Small molecules in blood plasma of people with trisomy 21, positive-ion metabolomics

Plasma was collected from children and adults with trisomy 21 (Down syndrome), of both sexes and aged from infancy to late adulthood. Chromosome 21 carries four of the six interferon receptor subunits, and people with Down syndrome show signs of chronic interferon signalling. Interferon induces IDO1, the rate-limiting enzyme in the conversion of tryptophan into kynurenine. Metabolites were extracted with cold methanol, acetonitrile and water and profiled by untargeted liquid chromatography–mass spectrometry in positive ion mode.

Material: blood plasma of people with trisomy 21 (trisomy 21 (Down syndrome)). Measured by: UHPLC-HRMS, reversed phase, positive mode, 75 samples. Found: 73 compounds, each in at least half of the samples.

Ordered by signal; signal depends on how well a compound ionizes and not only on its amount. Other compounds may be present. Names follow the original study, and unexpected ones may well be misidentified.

1. Leucine or Isoleucine
2. Valine
3. Proline
4. Tryptophan
5. Carnitine
6. Creatinine
7. Choline
8. Phenylalanine
9. Acetylcarnitine
10. Creatine
11. Alanine
12. Lysine
13. Glutamine
14. N-Methylethanolamine phosphate
15. Methionine
16. 5,6-Dihydrothymine
17. Tyrosine
18. CAR 8:1
19. CAR 8:0
20. Dimethylglycine
21. 5-Oxoproline
22. CAR 10:1
23. Ornithine
24. Threonine
25. Kynurenine
26. N-Amidinoaspartic acid
27. Histidine
28. Picolinic acid
29. Glycine
30. CAR 3:0
31. Arginine
32. CAR 4:0
33. Phosphoserine
34. CAR 12:1
35. Xanthine
36. Bilirubin
37. Glutamic acid
38. Anthranilic acid
39. Indole-3-acetic acid
40. Cysteine
41. Uracil
42. 5-Hydroxyisouric acid
43. CAR 12:0
44. Citrulline
45. Asparagine
46. Allantoic acid
47. Serine
48. CAR 4:0;OH
49. Pyridoxamine 5'-phosphate
50. CAR 6:0
51. N6-Methyllysine
52. Aspartic acid
53. Indole
54. Hypoxanthine
55. Cystine
56. CAR 5:1
57. N-Acylglutamic acid
58. Homocysteine
59. gamma-Oxalocrotonic acid | seen in 69 of 75
60. Taurine
61. Formylkynurenine
62. IDP
63. 2',3'-Cyclic CMP
64. Cysteinylglycine | seen in 74 of 75
65. CAR 14:0
66. Spermidine
67. Sphinganine 1-phosphate
68. 6-Hydroxykynurenic acid
69. Indoxyl
70. Cadaverine
71. Spermine
72. Carnosine | seen in 74 of 75
73. Quinolinic acid | seen in 63 of 75

Leucine/isoleucine, valine, proline and tryptophan are the strongest signals, with carnitine and creatinine next, and short- to medium-chain acylcarnitines are also detected. Tryptophan catabolites detected include kynurenine, formylkynurenine, picolinic acid and anthranilic acid.